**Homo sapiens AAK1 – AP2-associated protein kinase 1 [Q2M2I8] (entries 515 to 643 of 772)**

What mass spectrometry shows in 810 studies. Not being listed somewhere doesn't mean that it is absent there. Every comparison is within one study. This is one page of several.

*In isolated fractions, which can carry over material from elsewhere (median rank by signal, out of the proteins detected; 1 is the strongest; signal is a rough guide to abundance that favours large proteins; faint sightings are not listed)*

- hippocampus, lysis buffer extract; no. 390 of 4300 (1 study)
- cerebral cortex, insoluble fraction; no. 220 of 1200 (1 study)
- JEG-3 cells, extracellular vesicles; no. 300 of 1600 (1 study)
- hippocampus, RIPA buffer extract; no. 500 of 4200 (1 study)
- brain, sarkosyl-insoluble fraction; no. 450 of 2500 (1 study)
- cerebral cortex, synaptoneurosomes; no. 710 of 5400 (1 study)
- white matter, extracellular vesicles; no. 590 of 3500 (1 study)
- frontal cortex, sarkosyl-insoluble fraction; no. 380 of 1400 (2 studies, 170 to 590)
- brain white matter, myelin; no. 780 of 4600 (1 study)
- LNCaP cells, extracellular vesicles; no. 730 of 3800 (1 study)
- angular gyrus, Sarkosyl-soluble fraction; no. 820 of 4000 (1 study)
- retina, lysis buffer extract; no. 890 of 4400 (1 study)
- foreskin fibroblasts, cytoplasm; no. 1000 of 5900 (1 study)
- PC-3 cells, extracellular vesicles; no. 930 of 3600 (1 study)
- Huh7 cells, cytoplasm; no. 1200 of 5700 (1 study)
- fibroblasts, organelles (Homo sapiens with Murine respirovirus); no. 1300 of 6700 (1 study)
- fibroblasts, organelles; no. 1400 of 6700 (1 study)
- cerebral cortex, microvessels; no. 1400 of 6100 (1 study)
- fibroblasts, cytosol; no. 1500 of 6100 (1 study)
- fibroblasts, cytosol (Homo sapiens with Murine respirovirus); no. 1500 of 5900 (1 study)
- fibroblasts, nucleus (Homo sapiens with Murine respirovirus); no. 1800 of 6600 (1 study)
- fibroblasts, nucleus; no. 1800 of 6600 (1 study)

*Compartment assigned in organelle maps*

- nucleus (UniProt gives cell membrane and membrane); U2OS cells, CFBE41o- cells
- plasma membrane; HFFF2 cells, HEK293 cells
- cytosol; SGBS adipocytes, SGBS preadipocytes

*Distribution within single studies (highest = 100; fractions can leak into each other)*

- pleura cancer cell lines 100, autonomic ganglia cancer cell lines 99, kidney cancer cell lines 86, prostate cancer cell lines 73, down to upper aerodigestive tract cancer cell lines 36
- HCC1954 cells 100, HCC1937 cells 92, HCC70 cells 84, SK-BR-3 cells 69, down to LCC2 cells 48
- BT-20 cells 100, MDA-MB-157 cells 68, HCC1419 cells 46, HCC38 cells 43, down to CAL-51 cells 27
- MDA-MB-468 cells 100, BT-549 cells 82, MDA-MB-231 cells 79, HCC1937 cells 79, down to MDA-MB-453 cells 52
- foreskin fibroblasts 100, embryoid bodies 43, induced pluripotent stem cells 40
- induced pluripotent stem cells 100, HT-29 cells 70, RKO cells 49
- Mono-Mac-6 cells 100, MM6 cells 76, ML-2 cells 73, MM1 cells 67, down to Kasumi-1 cells 4
- SH-4 cells 100, G-361 cells 84, SK-MEL-1 cells 83, RPMI-7951 cells 67, down to SK-MEL-3 cells 39
- DND-41 cells 100, TALL-104 cells 94, CCRF-HSB-2 cells 71, NALL-1 cells 70, down to MN-60 cells 16
- TALL-104 cells 100, DND-41 cells 84, CCRF-HSB-2 cells 65, NALL-1 cells 64, down to MN-60 cells 18
- COR-L24 cells 100, TT cells 45, SU.86.86 cells 30, KYSE-270 cells 24
- iPSC-derived endothelial cells 100, HUVEC 71, induced pluripotent stem cells 18
- SK-N-AS cells 100, CAL-33 cells 46, Jurkat cells 44, HEK293T cells 23
- RPE1 cells 100, U2OS cells 95, HEK293T cells 36, HCT116 cells 22
- LPS141 cells 100, SK-MEL-147 cells 77, A431 cells 72, NCI-H2030 cells 70, down to MCF7 cells 44
- PANC-1 cells 100, HPAC cells 73, MIA PaCa-2 cells 58, Panc 10.05 cells 54, down to SW1990 cells 34
- Jurkat cells 100, GAMG cells 77, U2OS cells 48, RKO cells 35, down to MCF7 cells 5
- SNU-182 cells 100, SNU-387 cells 94, Huh7 cells 85, Hep3B cells 83, down to PH5CM-LTb1 cells 45
- KURAMOCHI cells 100, SK-OV-3 cells 82, CaOV3 cells 80, OVSAHO cells 72, down to IGROV1 cells 35
- NOMO-1 cells 100, K562 cells 45, MOLM-16 cells 40
- fractions of HEK293T cells: microsomes 100, whole 65, REEP5-positive ER membrane vesicles 43

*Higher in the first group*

- EBV infection (4 days) vs uninfected, in primary B cells isolated from human peripheral blood and cultured: 2.9× (n=3)
- EBV infection (7 days) vs uninfected, in primary B cells isolated from human peripheral blood and cultured: 4.6× (n=3)
- EBV infection (14 days) vs uninfected, in primary B cells isolated from human peripheral blood and cultured: 6.4× (n=3)
- EBV infection (28 days) vs uninfected, in primary B cells isolated from human peripheral blood and cultured: 10× (n=3)
- 24 h after induction vs uninduced, both DMSO vehicle, in chromatin fraction of human BLaER1 cells: 1.5× (n=3)
- triple-negative breast tumor vs matched adjacent non-tumor tissue, in surgically resected breast tissue from patients with triple-negative breast cancer: 1.7× (n=9)
- BT-549 triple-negative breast cancer cells vs non-tumorigenic MCF-10A cells, in human BT-549 breast cancer cells vs human MCF-10A breast epithelial cells: 6× (n=9)
- SARS-CoV-2 infection (24 h) vs mock, in human Calu-3 cells: 1.5× (n=3)
- doxycycline-induced EWSR1-FLI1 knockdown vs untreated, in human CHLA-10 Ewing sarcoma cells with doxycycline-inducible EWSR1-FLI1 shRNA: 1.6× (n=3)
- neurons vs neural progenitor cells, in cortical neurons differentiated from human induced pluripotent stem cells vs neural progenitor cells differentiated from human induced pluripotent stem cells: quantified only in Neurons (n=6)
- cortical organoids (IDMA medium) vs undifferentiated iPSCs, in 10-week cortical organoids differentiated from human induced pluripotent stem cells vs human induced pluripotent stem cells (UCLiOO017-A-1 line): 3.1× (n=3)
- cortical organoids (BrainPhys medium) vs undifferentiated iPSCs, in 10-week cortical organoids differentiated from human induced pluripotent stem cells vs human induced pluripotent stem cells (UCLiOO017-A-1 line): 3.1× (n=3)
- 14 days of differentiation (PBS) vs undifferentiated, in human neural stem cells differentiated in culture for 14 days vs human neural stem cells in culture: 2× (n=3)
- orthochromatic stage vs polychromatophilic stage, in FACS-sorted erythroid cells from in vitro differentiation of human CD34+ hematopoietic stem and progenitor cells: 3× (n=4)
- gefitinib-resistant HCC827/GR vs parental HCC827, in human HCC827 lung adenocarcinoma cells: 2.4× (n=3)
- COX6B1 knockout vs wild type, in human HEK293 cells: 1.7× (n=3)
- ATP5F1B knockout vs wild type, in human HEK293 cells: 1.8× (n=3)
- 14 days on 2D polystyrene vs day 0, in CD34-positive hematopoietic stem cells from mobilized peripheral blood of healthy donors, expanded in vitro: 2.5× (n=4)
- 14 days on 3D PDMS scaffolds vs day 0, in CD34-positive hematopoietic stem cells from mobilized peripheral blood of healthy donors, expanded in vitro: 2.2× (n=4)
- HNF4A DNA-binding domain deletion vs wild type, at day 16, in immature hepatocytes (day 16 of differentiation) derived from human embryonic stem cells: quantified only in Day 16 DBD mutant (n=4)
- sodium butyrate (0.5 mM, 5 days) vs undifferentiated, in human HL-60 clone 15 cells: 2.3× (n=4)
- sodium butyrate plus IL-5 (5 days) vs undifferentiated, in human HL-60 clone 15 cells: 3× (n=4)
- Ngn2-induced neurons (18 days) vs hiPSCs, in human hiPSC-derived Ngn2-induced neurons vs human hiPSCs: 4.3× (n=2)
- 9 days of differentiation vs undifferentiated iPSCs, in human iPSC-derived NGN2-induced glial-free excitatory neurons (igNeurons) differentiated from iPSCs: 4.6× (n=3)
- day 40 neurons vs undifferentiated iPSCs, in human iPSC-derived NGN2-induced glial-free excitatory neurons (igNeurons) differentiated from iPSCs: 11× (n=3)
- day 7 of neuronal induction vs undifferentiated iPSCs, in human iPSC-derived cells carrying doxycycline-inducible NGN2, cultured feeder-free: 2.3× (n=3)
- day 14 of neuronal induction vs undifferentiated iPSCs, in human iPSC-derived cells carrying doxycycline-inducible NGN2, cultured feeder-free: 2.4× (n=3)
- lesional psoriasis skin vs healthy control skin, in laser-microdissected inner epidermis (excluding stratum corneum) of human skin biopsies: 1.5× (n=8)
- day 60 vs day 5 of maturation, wild type, in human iPSC-derived cardiomyocytes: 3.5× (n=3)
- day 60 vs day 5 of maturation, cTnC D65A mutant, in human iPSC-derived cardiomyocytes: 8× (n=3)
- iPSC-derived endothelial cells (day 21) vs undifferentiated iPSCs, in human iPSC-derived endothelial cells vs human induced pluripotent stem cells: 5.1× (n=3)
- day 17 of differentiation vs day 0, in human induced pluripotent stem cells differentiated into keratinocytes in culture: 2.8× (n=5)
- day 7 of neuronal differentiation vs undifferentiated iPSCs, in human KOLF2.1J iPSCs differentiated into neurons in culture: 1.9× (n=5)
- day 10 of neuronal differentiation vs undifferentiated iPSCs, in human KOLF2.1J iPSCs differentiated into neurons in culture: 3.2× (n=5)
- day 14 of neuronal differentiation vs undifferentiated iPSCs, in human KOLF2.1J iPSCs differentiated into neurons in culture: 3.7× (n=5)
- day 21 of neuronal differentiation vs undifferentiated iPSCs, in human KOLF2.1J iPSCs differentiated into neurons in culture: 3.9× (n=5)
- day 28 of neuronal differentiation vs undifferentiated iPSCs, in human KOLF2.1J iPSCs differentiated into neurons in culture: 4.6× (n=5)
- basal-out suspension culture vs Matrigel culture, both in differentiation medium for 6 days, in human jejunal enteroids derived from adult stem cells: 2.3× (n=4)
- apical-out suspension culture vs Matrigel culture, both in differentiation medium for 6 days, in human jejunal enteroids derived from adult stem cells: 3.5× (n=4)
- day 34 vs day 22 of differentiation, in kidney organoids differentiated from human induced pluripotent stem cells: 2.2× (n=3)
- hepatocellular carcinoma tumor vs adjacent non-tumor tissue, in liver tissue from patients with hepatocellular carcinoma: 3.7× (n=124)
- 10 nM R1881 vs ethanol vehicle, in human LNCaP cells grown in charcoal-stripped serum medium: 1.7× (n=3)
- day 15 of differentiation vs day 0, wild type, in human LUHMES cells differentiated towards neurons in culture: quantified only in WT day 15 (n=3)
- M1 macrophages vs monocytes, in monocyte-derived myeloid cells from healthy human blood donors vs monocytes from healthy human blood donors: 4.7× (n=3)
- M2 macrophages vs monocytes, in monocyte-derived myeloid cells from healthy human blood donors vs monocytes from healthy human blood donors: 4.8× (n=3)
- TGF-β1 (10 days) vs untreated, in human MCF10A cells: 1.5× (n=2)
- palbociclib (7 days) vs DMSO, in serum-containing medium, in human MDA-MB-231 breast cancer cells: 1.5× (n=2)
- palbociclib (7 days) vs DMSO, serum-free medium for the last 24 h, in human MDA-MB-231 breast cancer cells: 1.4× (n=3)
- palbociclib (7 days) vs DMSO, in serum-free culture medium of human MDA-MB-231 breast cancer cells: 2.1× (n=3)
- MDA-MB-231 triple-negative breast cancer cells vs non-tumorigenic MCF-10A cells, in human MDA-MB-231 breast cancer cells vs human MCF-10A breast epithelial cells: 5.3× (n=9)
- CAF-induced MDSC vs immature dendritic cells, in monocyte-derived myeloid cells from healthy human blood donors: 1.8× (n=3)
- 500 nM brequinar (7 days) vs DMSO, in human PaTu-8902 pancreatic cancer cells: 1.3× (n=3)
- 5 uM brequinar (7 days) vs DMSO, in human PaTu-8902 pancreatic cancer cells: 1.8× (n=3)
- day 8 vs day 0 of neuronal induction, 2D culture, in human ReNcell neural stem cells differentiated into neurons: 1.3× (n=2)
- palbociclib alone (enlarged) vs palbociclib plus Torin1 for 6 days, in human RPE1 cells arrested in G1 with palbociclib: 1.4× (n=3)
- 10 µM TBBPA vs DMSO (8 days), in in vitro differentiated human SGBS adipocytes: 1.5× (n=4)
- 10 µM TCBPA vs DMSO (8 days), in in vitro differentiated human SGBS adipocytes: 1.5× (n=4)
- heterozygous USP7 knockout vs wild type, undifferentiated, in human SH-SY5Y neuroblastoma cells: 1.7× (n=3)
- retinoic acid then retinoic acid plus TPA in 10% FBS for 6 days vs undifferentiated, in human SH-SY5Y neuroblastoma cells: 1.7× (n=3)
- retinoic acid then retinoic acid plus TPA in 3% FBS for 6 days vs undifferentiated, in human SH-SY5Y neuroblastoma cells: 1.7× (n=3)
- 500 nM decitabine vs untreated, in human SKOV3-IP1 ovarian cancer cells: 1.8× (n=3)
- 2% DMSO vs N2B27 medium without DMSO, in human naive pluripotent stem cells differentiated in 2D culture toward trophectoderm: 1.6×

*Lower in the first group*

- PeS-9 (4 µM, 4 h) vs DMSO vehicle, in human 22Rv1 prostate cancer cells: 1.5× (n=3)
- HIV-1 and SARS-CoV-2 co-infection vs mock, in primary human brain astrocytes cultured from healthy cortical tissue: 1.4× (n=3)
- TL12-186 (3 µM, 20 h) vs DMSO, in washed human blood platelets incubated in platelet-rich plasma: 1.9× (n=3)
- c9+FTLD-TDP vs healthy control, in brain tissue from human donors: 2.3× (n=10)
- 3D culture vs 2D culture, in human C3A hepatocellular carcinoma cells: 1.5× (n=3)
- cerebral amyloid angiopathy vs non-demented controls (Braak 0-3), in frontal cortex tissue homogenates from human donors: 1.7× (n=5)
- MG132 vs DMSO in cysteine-free medium, in human HEK293T cells: 1.7× (n=4)
- HNF4A DNA-binding domain deletion vs wild type, at day 9, in hepatic progenitor cells (day 9 of differentiation) derived from human embryonic stem cells: 1.7× (n=4)
- HCMV infection (72 h) vs mock, in wild-type cells, in human HFF-1 foreskin fibroblasts: 1.9× (n=4)
- day 6 vs day 0 of neuronal differentiation, in H9 human embryonic stem cells differentiating into induced neurons by NGN2 induction: 1.4× (n=2)
- iPSC 201B7 vs parental dermal fibroblasts, in human induced pluripotent stem cells 201B7 vs human dermal fibroblasts HDF1388 in culture: 1.7× (n=3)
- JC polyomavirus infection (day 21) vs mock infection, in small extracellular vesicles from the supernatant of human iPSC-derived astrocytes: 1.5× (n=4)
- JC polyomavirus infection (day 28) vs mock infection, in small extracellular vesicles from the supernatant of human iPSC-derived astrocytes: 1.7× (n=4)
- HTT antisense oligonucleotide vs non-targeting control antisense oligonucleotide, in human iPSC-derived cortical neurons: 2.3× (n=5)
- day 17 of differentiation vs day 0 iPSCs, in human Ff-I01 iPSCs differentiated into hepatocyte-like cells in 2D culture: 1.5× (n=2)
- chronic BRAF-inhibitor resistant vs parental, both DMSO-treated, in human K029A melanoma cells: 1.3× (n=3)
- MALAT1 knockdown vs negative control, in human LM3 hepatocellular carcinoma cells: 1.8× (n=3)
- signet ring carcinoma cells vs non-cancerous epithelial cells, in laser-microdissected cells from formalin-fixed prostate tissue of a patient with signet ring cell carcinoma: 2.1× (n=3)
- chronic vs acute stimulation at day 6, in in vitro stimulated primary human T cells: 1.8× (n=3)

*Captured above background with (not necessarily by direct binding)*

- TurboID-SCAPER pull-down vs untagged cells, both with combretastatin A4, in streptavidin pull-downs of biotinylated proteins from human Flp-In T-REx HEK293 cells: 4× (n=2)
- HA-miniTurboID-DPP9 pull-down vs DPP9 knockout cells without bait, in streptavidin pull-downs of biotinylated proteins from human HEK293 DPP9 knockout Flp-In T-REx cells: quantified only in mTB-DPP9 bait (n=3)